Mpg, DNA-3-methyladenine glycosylase in Mus musculus [Q04841]

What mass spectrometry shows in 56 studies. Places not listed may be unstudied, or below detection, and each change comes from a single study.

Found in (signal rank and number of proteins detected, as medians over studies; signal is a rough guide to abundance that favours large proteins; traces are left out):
T cells  rank 1200 of 4000 (1 study)
naive CD4+ T cells  rank 2200 of 4500 (1 study)
Neuro-2a cells  rank 3300 of 7200 (2 studies, 2600 to 3900)
E0771 cells  rank 3300 of 6000 (1 study)
round spermatids  rank 3600 of 7000 (1 study)
spleen B cells  rank 3300 of 5900 (2 studies, 3300 to 3400)
spermatogonia  rank 3300 of 5900 (2 studies, 2800 to 3900)
activated CD4+ T cells  rank 3100 of 4800 (1 study)
B cells  rank 3800 of 6800 (2 studies, 3100 to 4500)
marginal zone B cells  rank 3300 of 4900 (1 study)
splenic marginal zone B cells  rank 3300 of 4900 (1 study)
embryonic fibroblasts  rank 4200 of 7600 (2 studies, 4100 to 4200)
activated B cells  rank 4300 of 7800 (2 studies)
pancreatic epithelial cells  rank 3700 of 5400 (1 study)
CD8+ T cells  rank 4300 of 6800 (4 studies, 2900 to 5000)
CGR8 cells  rank 4000 of 6000 (1 study)
CD4+ T cells  rank 4400 of 7100 (5 studies, 3800 to 5500)
kidney  rank 4300 of 6800 (1 study)
spermatocytes  rank 4400 of 7000 (1 study)
Th2 cells  rank 4500 of 7200 (1 study)
pluripotent stem cells  rank 4400 of 7000 (1 study)
embryonic stem cells  rank 4500 of 7200 (3 studies, 4400 to 4500)
thymus  rank 4700 of 7900 (2 studies, 4400 to 5100)
microglia  rank 4500 of 7000 (1 study)
BV-2 cells  rank 4700 of 7100 (2 studies, 3700 to 5600)
spleen  rank 5200 of 8100 (3 studies, 2900 to 6000)
anterior presomitic mesoderm  rank 5100 of 7800 (1 study)
posterior presomitic mesoderm  rank 5200 of 7800 (1 study)
somites  rank 5300 of 7800 (1 study)
Hepa 1-6 cells  rank 5300 of 7800 (1 study)
glomeruli  rank 6000 of 9700 (1 study)
spinal cord macrophages  rank 5600 of 8400 (1 study)
testis  rank 6200 of 9600 (2 studies, 5400 to 7000)
hepatoma cells  rank 6000 of 8600 (1 study)

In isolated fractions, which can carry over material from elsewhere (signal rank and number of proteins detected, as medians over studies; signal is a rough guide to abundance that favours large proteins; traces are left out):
embryonic stem cells, chromatin  rank 1500 of 6100 (2 studies, 730 to 2200)
embryonic stem cells, nucleus  rank 1700 of 6700 (1 study)

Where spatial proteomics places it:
nuclear chromatin  E14TG2a cells
chromatin  E14TG2a cells

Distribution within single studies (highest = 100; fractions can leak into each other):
fractions of neural stem cells: nucleus 100, whole 25, cytosol 10

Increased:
48 h of epiblast-like cell induction vs untreated [mouse embryonic stem cells (E14TG2a) differentiated towards epiblast-like cells]: 2-fold (n=4)
72 h of epiblast-like cell induction vs untreated [mouse embryonic stem cells (E14TG2a) differentiated towards epiblast-like cells]: 3.3-fold (n=4)
2i + LIF medium vs serum + LIF medium [chromatin purified by SPACE from 46C mouse embryonic stem cells]: 1.6-fold (n=2)
4 weeks vs 1 week of age [kidney of C57BL/6J mice]: 2.1-fold (n=10)
early pachytene vs zygotene spermatocytes [sorted male germ cells from mouse testis]: 1.9-fold (n=3)

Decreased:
LPS + IL-4 stimulation vs naive [primary B cells from mouse lymph nodes, activated in culture]: 1.9-fold (n=3)
activated vs naive [primary B cells from mouse lymph nodes]: 1.5-fold (n=3)
anti-CD40 + IL-4 (40 h) vs naive [B cells purified from lymph nodes of adult C57BL/6 mice]: 1.7-fold (n=3)
anti-IgM (40 h) vs naive [B cells purified from lymph nodes of adult C57BL/6 mice]: 2.1-fold (n=3)
anti-IgM + anti-CD40 (40 h) vs naive [B cells purified from lymph nodes of adult C57BL/6 mice]: 1.8-fold (n=3)
anti-IgM + anti-CD40 + IL-4 (40 h) vs naive [B cells purified from lymph nodes of adult C57BL/6 mice]: 2-fold (n=3)
anti-IgM + IL-4 (40 h) vs naive [B cells purified from lymph nodes of adult C57BL/6 mice]: 2-fold (n=3)
Ant2 knockout vs wild type [CD8 T cells from spleen of mice]: quantified only in Wild type (n=5)
Ctu1 knockout vs control, both with 50 nM rapamycin [mouse EPP2 pancreatic cancer cells with doxycycline-induced Cas9]: 1.5-fold (n=5)
Elp3 knockout vs control, both with 50 nM rapamycin [mouse EPP2 pancreatic cancer cells with doxycycline-induced Cas9]: 1.8-fold (n=5)
differentiated enterocyte-like state (Wnt inhibition with IWP-2) vs crypt-like state (Wnt stimulation with CHIR99021) [mini-gut organoids grown from mouse Lgr5+ intestinal stem cells in Matrigel]: quantified only in crypt-like (n=3)
differentiated (Wnt inhibition, IWP-2) vs crypt-like (Wnt stimulation, CHIR99021) [mini-gut organoids grown in Matrigel from mouse Lgr5+ intestinal stem cells]: quantified only in Crypt-like (n=3)
IgE, IL-4 and IL-33 vs untreated [cultured primary mouse mast cells]: 2.6-fold (n=4)
zygotene vs leptotene spermatocytes [sorted male germ cells from mouse testis]: 1.5-fold (n=3)

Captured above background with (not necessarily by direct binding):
CBX1 reader-BASU pull-down vs nuclear BASU alone [streptavidin pull-downs of nuclear lysates from mouse embryonic stem cells expressing BASU-tagged constructs]: quantified only in CBX1 reader (n=4)
CBX7 reader-BASU pull-down vs nuclear BASU alone [streptavidin pull-downs of nuclear lysates from mouse embryonic stem cells expressing BASU-tagged constructs]: quantified only in CBX7 reader (n=4)

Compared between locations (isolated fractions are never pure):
nucleus vs whole cell input [mouse neural stem cells]: 4-fold higher (n=4)
nucleus vs cytosol [mouse neural stem cells]: 9.6-fold higher (n=4)